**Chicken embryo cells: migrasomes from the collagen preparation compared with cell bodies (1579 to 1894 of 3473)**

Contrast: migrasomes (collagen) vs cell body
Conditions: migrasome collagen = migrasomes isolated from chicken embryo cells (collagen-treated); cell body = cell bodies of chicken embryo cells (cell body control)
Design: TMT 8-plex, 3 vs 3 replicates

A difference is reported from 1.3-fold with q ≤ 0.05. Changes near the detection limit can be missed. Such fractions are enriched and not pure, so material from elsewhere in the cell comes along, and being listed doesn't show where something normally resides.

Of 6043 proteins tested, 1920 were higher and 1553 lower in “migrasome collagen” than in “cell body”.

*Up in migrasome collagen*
symbol	accession	name	factor	q
NECTIN3	A0A3Q3ADB2	Uncharacterized protein	2.5-fold	0.001
KIAA0922	A0A1D5NUI6	TMEM131_like domain-containing protein	2.5-fold	0.001
PLXNB2	A0A3Q2U4J3	Sema domain-containing protein	2.5-fold	7e-05
LOC107055115	A0A1D5P3H2	Guanylate cyclase	2.5-fold	0.0002
ACVRL1	A0A1D5P3Z7	Receptor protein serine/threonine kinase	2.5-fold	0.0006
A0A1D5PVT6	A0A1D5PVT6	LAM_G_DOMAIN domain-containing protein	2.5-fold	0.009
SLC7A1	F1P388	AA_permease_C domain-containing protein	2.5-fold	6e-05
EOGT	A0A3Q2U4Y2	EGF domain-specific O-linked N-acetylglucosamine transferase	2.5-fold	9e-05
ADAMTS19	A0A1D5P884	Uncharacterized protein	2.5-fold	5e-05
SMPD2	A0A1D5PL80	Endo/exonuclease/phosphatase domain-containing protein	2.5-fold	0.01
RPL32	E1BVB1	Uncharacterized protein	2.5-fold	0.0002
CREG1	Q5ZJ73	Protein CREG1	2.5-fold	0.0002
DNAJC25	F1NCU8	J domain-containing protein	2.5-fold	0.0004
FLOT1	A0A1D5PWD7	Flotillin	2.5-fold	0.006
PGRMC1	Q5ZKN2	Membrane-associated progesterone receptor component 1	2.5-fold	0.008
UST	F1NAG3	Uncharacterized protein	2.5-fold	6e-05
EMC6	A0A1L1RMS8	ER membrane protein complex subunit 6	2.5-fold	0.0002
VTG1	A0A1D5NUW2	Phosvitin	2.5-fold	0.0009
EPHA4	A0A1D5PNP7	Receptor protein-tyrosine kinase	2.5-fold	5e-05
MYL4	F1NJ37	Uncharacterized protein	2.5-fold	9e-05
GLMP	A0A1L1RPC8	Uncharacterized protein	2.5-fold	0.005
FYN	A0A3Q2U639	Tyrosine-protein kinase	2.5-fold	0.0002
ATP2B1	A0A1D5PFN0	Calcium-transporting ATPase	2.5-fold	0.0001
ADAM17	A0A3Q3A4Q6	Uncharacterized protein	2.5-fold	0.002
PLXNA4	F1NZB0	Plexin A4	2.5-fold	0.007
LRRC8C	E1C957	Pannexin_like domain-containing protein	2.5-fold	0.0003
CLN5	F1NZF1	Uncharacterized protein	2.5-fold	0.0003
RAP2C	F1P231	Small monomeric GTPase	2.5-fold	0.003
TLR3	A0A1L4FLT3	Toll-like receptor 3	2.5-fold	0.0001
ALPL	F1NN44	Alkaline phosphatase	2.5-fold	0.003
RAP2A	E1BQI2	Small monomeric GTPase	2.5-fold	8e-05
HSPG2	A0A1D5P806	Uncharacterized protein	2.5-fold	0.002
TMEM33	E1BW27	Uncharacterized protein	2.5-fold	6e-05
B4GAL-T7	Q2HPN7	Beta1,4-galactosyltransferase 7	2.5-fold	5e-05
MGAT2	A0A1D5PJ47	Alpha-1,6-mannosyl-glycoprotein 2-beta-N-acetylglucosaminyltransferase	2.5-fold	6e-05
CERS4	A0A3Q3B138	Uncharacterized protein	2.5-fold	0.0002
ATP8B1	A0A1D5PRN3	Phospholipid-transporting ATPase	2.5-fold	6e-05
SPINK5	P10184	Ovoinhibitor	2.5-fold	0.003
GLIPR2	R4GGF3	SCP domain-containing protein	2.5-fold	0.002
KIAA0319L	A0A3Q2UIV6	PKD domain-containing protein	2.5-fold	0.0004
LOC107049046	A0A1D5PR40	60S ribosomal protein L17	2.5-fold	6e-05
ATP6V0A4	A0A1D5PCU0	V-type proton ATPase subunit a	2.5-fold	0.0003
SORT1	A0A1D5PNT8	VPS10 domain-containing protein	2.5-fold	0.0002
MARCKSL1	Q5ZKS0	Uncharacterized protein	2.5-fold	0.0001
ENTPD8L	F1NV60	Uncharacterized protein	2.5-fold	0.002
ADGRG6	E1C8C2	Uncharacterized protein	2.5-fold	9e-05
UXS1	E1BV28	UDP-glucuronate decarboxylase 1	2.5-fold	0.0008
SELENOM	A0A3Q2TVK1	Sep15_SelM domain-containing protein	2.5-fold	0.001
EDEM3	A0A1D5PEI6	alpha-1,2-Mannosidase	2.5-fold	7e-05
NID1	A0A1D5PJ08	Uncharacterized protein	2.5-fold	0.0008
NHLRC3	A0A3Q3A6G0	Uncharacterized protein	2.5-fold	6e-05
ALDH3B2	A0A1D5P553	Aldehyde dehydrogenase	2.5-fold	0.0008
MGST2	E1C5T5	Uncharacterized protein	2.5-fold	0.001
FAM129A	F1NG00	Uncharacterized protein	2.5-fold	0.0001
EPHB3	F1NIS8	Receptor protein-tyrosine kinase	2.5-fold	5e-05
LOC107050604	A0A3Q2U374	EF-hand domain-containing protein	2.5-fold	0.002
COL6A3	A0A3Q3AR07	Collagen alpha-3(VI) chain	2.5-fold	0.0003
RACGAP1	A0A1L1RQX2	Rac GTPase activating protein 1	2.5-fold	0.0002
RHOJ	F1NK52	Uncharacterized protein	2.5-fold	0.0008
AGPAT4	E1BY49	PlsC domain-containing protein	2.5-fold	0.0007
RPL15	F1NQG5	Ribosomal protein L15	2.5-fold	0.0001
RAB23	F1NTT5	Uncharacterized protein	2.5-fold	7e-05
TMEM53	A0A1L1RPU6	Uncharacterized protein	2.5-fold	0.0002
KDELC2	F1P0I2	CAP10 domain-containing protein	2.5-fold	6e-05
DNAJB9	F1NV86	J domain-containing protein	2.5-fold	9e-05
INSR	A0A1D5P6T3	Tyrosine-protein kinase receptor	2.5-fold	0.001
MOGS	A0A3Q2UF74	Uncharacterized protein	2.5-fold	0.0009
DM5L	E1C7G8	Dimethylaniline monooxygenase	2.5-fold	0.0002
SUN1	E1BQ86	SUN domain-containing protein	2.4-fold	0.0001
COL6A1	P20785	Collagen alpha-1(VI) chain	2.4-fold	0.0001
NRP2	A0A1D5NXL0	Uncharacterized protein	2.4-fold	0.007
FAT4	F1NLP0	Uncharacterized protein	2.4-fold	0.003
DPEP1	A0A1D5PUF0	Dipeptidase	2.4-fold	0.02
A0A1L1S0P6	A0A1L1S0P6	C-type lectin domain-containing protein	2.4-fold	0.0005
SLC17A5	A0A3Q2U200	MFS domain-containing protein	2.4-fold	0.0008
MAN2B2	F1NQF6	Alpha-mannosidase	2.4-fold	0.0001
ABCC3	A0A1D5PRM0	Uncharacterized protein	2.4-fold	0.0004
RPL26L1	F2Z4K6	KOW domain-containing protein	2.4-fold	0.0002
NPR2	R4GI22	Guanylate cyclase	2.4-fold	0.0002
SOAT1	A0A1D6UPR6	O-acyltransferase	2.4-fold	8e-05
CCNYL1	F1P0V0	CYCLIN domain-containing protein	2.4-fold	5e-05
NAALADL2	A0A1D5P7X7	Peptidase_M28 domain-containing protein	2.4-fold	6e-05
RPL19	Q5ZKK8	Ribosomal protein L19	2.4-fold	0.0007
SLC39A11	E1BVD4	Uncharacterized protein	2.4-fold	0.002
RTN3	A0A3Q2U787	Reticulon	2.4-fold	8e-05
ANXA4	A0A1D5PTL7	Annexin	2.4-fold	7e-05
RAB34	A0A1L1RUW1	Uncharacterized protein	2.4-fold	5e-05
GOLM1	E1C3N9	Uncharacterized protein	2.4-fold	0.002
CECR1	F1NML7	Adenosine deaminase	2.4-fold	0.0002
FBN2	A0A1D5P8Q2	Uncharacterized protein	2.4-fold	0.002
TMPRSS9	F1NP62	Uncharacterized protein	2.4-fold	0.0006
PLEKHO2	F1NB67	PH domain-containing protein	2.4-fold	0.0005
CR1	F1NE59	Uncharacterized protein	2.4-fold	0.002
CSGALNACT2	E1C2T4	Hexosyltransferase	2.4-fold	0.0003
MANEA	F1NWI5	Uncharacterized protein	2.4-fold	0.0003
XXYLT1	A0A3Q2TS11	Uncharacterized protein	2.4-fold	0.002
CHMP6	Q5ZL55	Charged multivesicular body protein 6	2.4-fold	0.0001
PALM	A0A1L1RL66	Paralemmin-1	2.4-fold	6e-05
COL4A2	F1P2Q3	Collagen IV NC1 domain-containing protein	2.4-fold	0.0004
CLCN7	A0A1D5PP90	Chloride channel protein	2.4-fold	0.0001
cRac1B	O93466	small monomeric GTPase	2.4-fold	0.0001
AAAS	A0A1L1RQM9	WD_REPEATS_REGION domain-containing protein	2.4-fold	7e-05
PEX11G	A0A3Q2U3G1	Uncharacterized protein	2.4-fold	0.002
TYSND1	A0A1D5P8S7	Peroxisomal leader peptide-processing protease	2.4-fold	0.004
FUT11	Q8AWC7	GDP-fucose protein O-fucosyltransferase 4	2.4-fold	0.001
GPX3	F1NPJ8	Uncharacterized protein	2.4-fold	0.0005
RPL7	Q5ZJ56	Large ribosomal subunit protein uL30	2.4-fold	0.001
CHPF2	A0A1D5PUK0	Hexosyltransferase	2.4-fold	0.0009
NPC2	F1N9N4	Epididymal secretory protein E1	2.4-fold	6e-05
SLC1A4	E1BRV6	Uncharacterized protein	2.4-fold	6e-05
ACSL3	F1P451	AMP-binding domain-containing protein	2.4-fold	0.0006
KRAS	A0A1D5NY37	Uncharacterized protein	2.4-fold	8e-05
XYLT2	F1NU53	Protein xylosyltransferase	2.4-fold	0.0005
RABL3	F1NTL2	Rab-like protein 3	2.4-fold	0.0004
C1GALT1	Q5F3G7	Glycoprotein-N-acetylgalactosamine 3-beta-galactosyltransferase 1	2.4-fold	0.005
DLGAP5	F1NEN5	Uncharacterized protein	2.4-fold	0.02
ATP11B	F1NFH6	Phospholipid-transporting ATPase	2.4-fold	0.0001
CEMIP	F1P1G6	Hyaluronoglucosaminidase	2.4-fold	0.01
TNS2	A0A3Q3AB92	Uncharacterized protein	2.4-fold	0.0001
FADS2	A6NAB8	Delta-6 fatty acid desaturase	2.4-fold	9e-05
GPC1	F1P150	Glypican-1	2.4-fold	6e-05
TPCN2	F1NSV9	Uncharacterized protein	2.4-fold	6e-05
CRELD2	E1BQM1	Uncharacterized protein	2.4-fold	0.0001
TXNDC15	A0A1D5PWP3	Thioredoxin domain-containing protein	2.4-fold	0.0009
STIM1	A0A1D5NWP2	SAM domain-containing protein	2.4-fold	9e-05
PTCHD3L	A0A1D5PC66	SSD domain-containing protein	2.4-fold	9e-05
TIE1	F1NGV4	Receptor protein-tyrosine kinase	2.4-fold	8e-05
A0A3Q2U9L1	A0A3Q2U9L1	Uncharacterized protein	2.4-fold	0.005
IGF1R	A0A1D5PVH7	Tyrosine-protein kinase receptor	2.4-fold	0.0004
KDELC1	E1BSM9	CAP10 domain-containing protein	2.4-fold	0.0002
MMP15	A0A1D5PR25	ZnMc domain-containing protein	2.4-fold	0.0002
CTSO	Q5ZMK0	Pept_C1 domain-containing protein	2.4-fold	7e-05
ATRN	F1P2W2	Uncharacterized protein	2.4-fold	0.0002
HMCN1	A0A1D5PWR7	Uncharacterized protein	2.4-fold	0.003
KIAA1324L	A0A1D5PPQ9	Uncharacterized protein	2.4-fold	6e-05
CYB5A	P00174	Cytochrome b5	2.4-fold	0.0001
SERINC3	F1P1I4	Uncharacterized protein	2.4-fold	0.001
CD44	A0A1D5PBN1	CD44 antigen	2.4-fold	0.0002
NDC1	A0A1D5PEZ5	Nucleoporin NDC1	2.4-fold	0.0003
TENM3	A0A3Q2U7D4	Uncharacterized protein	2.4-fold	0.003
AIDA	E1BRY9	Uncharacterized protein	2.4-fold	6e-05
LPCAT3	A0A1L1RNG8	Uncharacterized protein	2.4-fold	7e-05
RAP1B	Q5ZHX1	Ras-related protein Rap-1b	2.4-fold	7e-05
F10	P25155	Coagulation factor X	2.4-fold	0.0002
FKBP11	A0A1D5NYW5	Peptidylprolyl isomerase	2.4-fold	0.0003
CYP2D6	F1NJG4	Cytochrome P450 CYP2D49	2.4-fold	0.0001
ENSGALG00000007530	A0A3Q2UBI7	YrdC-like domain-containing protein	2.4-fold	0.001
ATP2B2	A0A3Q2U0I3	Calcium-transporting ATPase	2.4-fold	0.0001
SCNN1B	F1NE95	Uncharacterized protein	2.4-fold	0.002
A0A3Q2TVH6	A0A3Q2TVH6	Calponin-homology (CH) domain-containing protein	2.4-fold	4e-05
PLOD2	A0A1L1RSJ4	Procollagen-lysine 5-dioxygenase	2.3-fold	0.0003
GOLGA7	Q5ZLC9	Golgin subfamily A member 7	2.3-fold	0.0004
LOC107057170	A0A3Q2UJC5	Nitric oxide synthase	2.3-fold	0.0003
CD99	E1BRC1	Uncharacterized protein	2.3-fold	0.02
ANTXR2	A0A1D5PUW7	VWFA domain-containing protein	2.3-fold	0.002
HEXB	F1NTQ2	Beta-hexosaminidase	2.3-fold	8e-05
SLC12A7	A0A1L1RKU5	Uncharacterized protein	2.3-fold	9e-05
IGF2R	A0A1D5P7X1	Fibronectin type-II domain-containing protein	2.3-fold	0.0001

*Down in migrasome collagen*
symbol	protein_id	description	factor	q
PKLR	F1NW43	Pyruvate kinase	1.7-fold	0.003
PCYT2	F1NB62	Uncharacterized protein	1.7-fold	0.009
LOC107051531	A0A3Q2UK66	Uncharacterized protein	1.7-fold	0.0003
PMM1	A0A1D5PQW2	Phosphomannomutase	1.7-fold	0.003
ZGPAT	E1C285	Zinc finger CCCH-type with G patch domain-containing protein	1.7-fold	0.0003
SAP30	A0A1D5PS35	Uncharacterized protein	1.7-fold	0.008
RANGAP1	F1NIE8	RanGAP1_C domain-containing protein	1.7-fold	0.04
CFDP1	Q75QI0	Craniofacial development protein 1	1.7-fold	0.02
ACBD5	Q5ZHQ6	Acyl-CoA-binding domain-containing protein 5	1.7-fold	0.0006
DDX52	A0A1D5PUB0	RNA helicase	1.7-fold	0.003
LARP4B	A0A1D5P0V9	HTH La-type RNA-binding domain-containing protein	1.7-fold	0.0002
HAGH	Q5ZI23	Hydroxyacylglutathione hydrolase, mitochondrial	1.7-fold	0.008
DNAJC9	E1C8S9	J domain-containing protein	1.7-fold	0.01
GGA1	A0A1D5PRZ0	Uncharacterized protein	1.7-fold	0.003
RPEL1	A0A3Q2U5M7	Ribulose-phosphate 3-epimerase	1.7-fold	0.0002
NXT2	Q5ZLH0	NTF2-related export protein 2	1.7-fold	0.0003
DDHD2	A0A1D5P1P2	DDHD domain-containing protein	1.7-fold	0.0004
RBPMS	F1NAP9	RRM domain-containing protein	1.7-fold	0.02
NKRF	A0A1L1RKU1	Uncharacterized protein	1.7-fold	0.003
LOC107056305	A0A3Q2U8H4	DNA-directed RNA polymerase	1.7-fold	0.0009
DCUN1D1	Q5ZKU1	DCN1-like protein 1	1.7-fold	0.02
A0A3Q2TRP3	A0A3Q2TRP3	Uncharacterized protein	1.7-fold	0.0002
TCEB3	A0A1D5PAE7	Elongin-A	1.7-fold	0.02
EIF4A3	Q5ZM36	Eukaryotic initiation factor 4A-III	1.7-fold	0.0002
UBE2L3	A0A1D5PKG6	UBC core domain-containing protein	1.7-fold	0.0002
WDR36	F1NKR5	WD_REPEATS_REGION domain-containing protein	1.7-fold	0.007
METTL18	A0A1D5P5E6	Uncharacterized protein	1.7-fold	0.005
EIF4EBP1	E1C115	Uncharacterized protein	1.7-fold	0.002
A0A3Q2U989	A0A3Q2U989	Uncharacterized protein	1.7-fold	0.004
ARID1A	A0A1D5PTI4	ARID domain-containing protein	1.7-fold	0.0006
ZNF143	A0A3Q2UGN6	Uncharacterized protein	1.7-fold	0.002
NCBP1	Q5ZJZ6	Nuclear cap-binding protein subunit 1	1.7-fold	0.001
NIP7	E1C494	60S ribosome subunit biogenesis protein NIP7 homolog	1.7-fold	0.002
PHF6	E1C281	Uncharacterized protein	1.7-fold	0.003
CYP2H2	P20678	Cytochrome P450 2H2	1.7-fold	0.0002
ADK	Q5ZMK9	Adenosine kinase	1.7-fold	0.0002
FA2H	A0A3Q2UAW5	Fatty acid 2-hydroxylase	1.7-fold	0.0004
MVD	F1NAY8	Diphosphomevalonate decarboxylase	1.7-fold	0.0008
AKR7A2	F1P331	Aldo_ket_red domain-containing protein	1.7-fold	0.0004
LOC426023	A0A1D5P893	Uncharacterized protein	1.7-fold	0.0002
EIF4G2	F1NQU7	Eukaryotic translation initiation factor 4 gamma 2	1.7-fold	0.02
RBMS1	A0A3Q2TZ64	Uncharacterized protein	1.7-fold	0.003
TPMT	F1NGW2	Thiopurine S-methyltransferase	1.7-fold	0.0005
BZW2	Q5ZL42	eIF5-mimic protein 1	1.7-fold	0.03
TTC4	A0A3Q2TU15	TPR_REGION domain-containing protein	1.7-fold	0.01
NUCKS1	A0A3Q2U1N1	Uncharacterized protein	1.7-fold	0.04
CHD2	A0A1D5PMQ3	DNA helicase	1.7-fold	0.01
ARPP19	Q5ZLY8	cAMP-regulated phosphoprotein 19	1.7-fold	0.006
STK4	F1P4Y3	Non-specific serine/threonine protein kinase	1.7-fold	0.03
NRF1	A0A3Q2U3K8	Nrf1_DNA-bind domain-containing protein	1.7-fold	0.003
SATB1	A0A3Q2UNY0	DNA-binding protein SATB	1.7-fold	0.005
PPIF	Q5ZMJ0	Peptidyl-prolyl cis-trans isomerase	1.7-fold	0.002
MKRN2	F1NI93	Probable E3 ubiquitin-protein ligase makorin-2	1.7-fold	0.0003
BNIP1	F1NC47	Uncharacterized protein	1.7-fold	0.0005
LOC107050351	A0A3Q2TVA4	Aldedh domain-containing protein	1.7-fold	0.0001
ARFGAP3	A0A1D5PW58	Arf-GAP domain-containing protein	1.7-fold	0.002
NDEL1	A0A452J826	Nuclear distribution protein nudE-like 1	1.7-fold	0.006
CTPS1	A0A1D5PSR2	CTP synthase	1.7-fold	0.0003
LOC112533016	A0A3Q2U446	YqaJ domain-containing protein	1.7-fold	0.004
DCN	P28675	Decorin	1.7-fold	0.001
NT5DC3	A0A1D5PNR2	Uncharacterized protein	1.7-fold	0.002
GNPNAT1	E1C0V1	Glucosamine 6-phosphate N-acetyltransferase	1.7-fold	0.03
EDA2R	A0A1D5PW83	TNFR-Cys domain-containing protein	1.7-fold	0.03
DNAJC17	A0A1D5PE14	J domain-containing protein	1.7-fold	0.005
PTS	F1NL99	6-pyruvoyl tetrahydrobiopterin synthase	1.7-fold	0.0006
LOC424740	A0A1D5P2H7	Uncharacterized protein	1.7-fold	0.0002
DIS3	A0A1D5NYV3	Uncharacterized protein	1.7-fold	0.0004
TOLLIP	Q5ZK05	Toll-interacting protein	1.7-fold	0.006
A0A3Q2U2D3	A0A3Q2U2D3	RIX1 domain-containing protein	1.7-fold	0.01
FABP4	A0A1D5NYF3	Adipocyte-type fatty acid-binding protein	1.7-fold	0.0004
ACOT13	A0A1L1RWX6	4HBT domain-containing protein	1.7-fold	0.002
A0A1D5PMR2	A0A1D5PMR2	TRAF2 and NCK interacting kinase	1.7-fold	0.04
NGEF	A0A1D5NXP9	Uncharacterized protein	1.7-fold	0.002
HN1	A0A1L1RUW4	Hematological and neurological expressed 1	1.7-fold	0.0005
RSBN1L	A0A3Q2U3M9	Uncharacterized protein	1.7-fold	0.003
UMPS	F1NPH9	OMPdecase	1.7-fold	0.0001
NEDD8	A0A1D5PRI6		1.6-fold	0.003
CRNKL1	F1P3Q8	Uncharacterized protein	1.6-fold	0.001
CYBA	Q5ZKT0	Cytochrome b-245 light chain	1.6-fold	0.009
SRP9	Q5ZHT7	Signal recognition particle 9 kDa protein	1.6-fold	0.02
AHSA1	E1C123	Aha1_N domain-containing protein	1.6-fold	0.001
LOC107050177	A0A3Q2U3U0	CBFD_NFYB_HMF domain-containing protein	1.6-fold	0.002
HELZ	R4GME5	C3H1-type domain-containing protein	1.6-fold	0.002
LGR4	A0A1D5PB24	G_PROTEIN_RECEP_F1_2 domain-containing protein	1.6-fold	0.002
CDC73	Q5ZLM0	Parafibromin	1.6-fold	7e-05
PRRC1	F1N9H8	Protein PRRC1	1.6-fold	0.0002
ZC3H14	Q5F3Z9	Zinc finger CCCH domain-containing protein 14	1.6-fold	0.0003
FBXO44	F1NJI6	Uncharacterized protein	1.6-fold	0.03
A0A1D5PQW7	A0A1D5PQW7	Uncharacterized protein	1.6-fold	0.001
CA9	F1NIF0	Carbonic anhydrase	1.6-fold	0.002
SUPT5H	Q5ZI08	Transcription elongation factor SPT5	1.6-fold	0.0003
PAF1	A0A1D5P117	RNA polymerase II-associated factor 1 homolog	1.6-fold	0.0006
CXCL8	P08317	Interleukin-8	1.6-fold	0.009
IMP3	A0A3Q2U8J0	S4 RNA-binding domain-containing protein	1.6-fold	0.0003
HSPA8	A0A1D5PFJ6	Heat shock cognate 71 kDa protein	1.6-fold	0.0007
WBP4	F1NXG2	WW domain-binding protein 4	1.6-fold	0.0008
CUL4A	F1P2U1	CULLIN_2 domain-containing protein	1.6-fold	0.008
SCRN3	A0A1D5NU37	Uncharacterized protein	1.6-fold	0.01
TSTA3	A0A1D5PUF7	GDP-4-keto-6-deoxy-D-mannose-3,5-epimerase-4-reductase	1.6-fold	0.0007
HPRT1	F1NBZ6	Hypoxanthine-guanine phosphoribosyltransferase	1.6-fold	0.004
FXR1	A0A1L1RN20	Uncharacterized protein	1.6-fold	0.0001
GCC1	A0A1D5PCW8	GRIP domain-containing protein	1.6-fold	0.01
PGLS	Q5ZJY1	6-phosphogluconolactonase	1.6-fold	0.0008
PPP4R2	Q5ZMU6	Serine/threonine-protein phosphatase 4 regulatory subunit 2	1.6-fold	0.0004
A0A1D5P2Q6	A0A1D5P2Q6	Sphingosine-1-phosphate phosphatase 1	1.6-fold	0.01
U2AF2	A0A3Q2UFW2	U2 snRNP auxiliary factor large subunit	1.6-fold	0.02
PBEF1	Q58I02	Nicotinamide phosphoribosyltransferase	1.6-fold	0.004
AKR1A1	Q5ZK84	Aldo-keto reductase family 1 member A1	1.6-fold	0.002
GFPT1	Q5ZIG5	Glutamine--fructose-6-phosphate transaminase (isomerizing)	1.6-fold	0.002
UGP2	A0A1D5P0A1	UTP--glucose-1-phosphate uridylyltransferase	1.6-fold	0.004
GALE	F1NWD1	UDP-glucose 4-epimerase	1.6-fold	0.0002
SEC16A	A0A1D5P1N6	Protein transport protein sec16	1.6-fold	0.0002
PURG	R4GKR5	Uncharacterized protein	1.6-fold	0.0002
RXRA	A0A1D5P2B5	Uncharacterized protein	1.6-fold	0.04
A0A3Q3ALC8	A0A3Q3ALC8	Uncharacterized protein	1.6-fold	0.02
GSR	A0A1D5P338	Glutathione reductase	1.6-fold	0.003
DDX39B	Q5ZHZ0	Spliceosome RNA helicase DDX39B	1.6-fold	0.03
TES	Q90YH9	Testin	1.6-fold	0.003
YLPM1	A0A3Q2U039	Uncharacterized protein	1.6-fold	0.02
MAT2A	A0A3Q2U3Q5	Methionine adenosyltransferase	1.6-fold	0.04
INTS3	R4GLP5	Uncharacterized protein	1.6-fold	0.007
ENDOG	R4GIU0	Uncharacterized protein	1.6-fold	0.02
PDS5A	F1NIQ3	Sister chromatid cohesion protein PDS5 homolog A	1.6-fold	0.02
PGM2	A0A1D5NV65	Uncharacterized protein	1.6-fold	0.04
DNAJC11	F1NUM7	J domain-containing protein	1.6-fold	0.009
YAP1	A0A1D5PM63	Transcriptional coactivator YAP1	1.6-fold	0.002
GTF2E1	A0A1D5NWE8	Transcription initiation factor IIE subunit alpha	1.6-fold	0.02
ELAVL1	F1N9I5	ELAV-like protein	1.6-fold	0.001
G3BP1	Q5ZMN1	Uncharacterized protein	1.6-fold	0.0002
GRPEL1	A0A1L1RZU5	GrpE protein homolog	1.6-fold	0.0004
LOC107049542	A0A3Q3AQH7	Uncharacterized protein	1.6-fold	0.01
RPA1	Q5ZJJ2	Replication protein A 70 kDa DNA-binding subunit	1.6-fold	0.0004
YY2	F1NHV6	Uncharacterized protein	1.6-fold	0.0003
TTC1	E1BWM0	TPR_REGION domain-containing protein	1.6-fold	0.002
TIAL1	A0A1L1RXF5	Uncharacterized protein	1.6-fold	0.002
A0A1D5PHB1	A0A1D5PHB1	HEXIM P-TEFb complex subunit 1	1.6-fold	0.008
NUP88	A0A1D5PUD5	Uncharacterized protein	1.6-fold	0.0001
DCPS	A0A1D5PHH8		1.6-fold	0.0005
NUP107	A0A3Q2UD87	Nuclear pore complex protein	1.6-fold	0.007
UBE2Q1	A0A1D5NVE2	UBC core domain-containing protein	1.6-fold	0.0003
A0A3Q2UD05	A0A3Q2UD05	DNA-directed RNA polymerase	1.6-fold	0.003
NOP58	E1BUS2	Nop domain-containing protein	1.6-fold	0.001
ARID1B	F1P479	ARID domain-containing protein	1.6-fold	0.0002
TRNT1	A0A1D5P668	tRNA nucleotidyl transferase 1	1.6-fold	0.007
COBL	F1NT11	Uncharacterized protein	1.6-fold	0.004
RPRD2	H9L0N7	CID domain-containing protein	1.6-fold	0.0006
WDR75	A0A1D5P786	Uncharacterized protein	1.6-fold	0.007
LD	Q05858	Formin	1.6-fold	0.001
PES1	F1NP58	Pescadillo homolog	1.6-fold	0.0008
EIF4G1	A0A1D5P6I5	Uncharacterized protein	1.6-fold	0.0009
NFYC	A0A1D5P7I9	Histone domain-containing protein	1.6-fold	0.003
TAF5	Q5F3I7	Uncharacterized protein	1.6-fold	0.002
WDR74	A0A1D5P7X2	WD_REPEATS_REGION domain-containing protein	1.6-fold	0.02
CDC40	F1NQ45	WD_REPEATS_REGION domain-containing protein	1.6-fold	0.0003
FAM103A1	E1C6C2	Family with sequence similarity 103 member A1	1.6-fold	0.0006
TPK1	A0A1D5PYF4	Thiamine pyrophosphokinase	1.6-fold	0.03
BCAR1	A0A1D5P1L0	SH3 domain-containing protein	1.6-fold	0.005
PTPN2	F1NYW0	Uncharacterized protein	1.6-fold	0.0001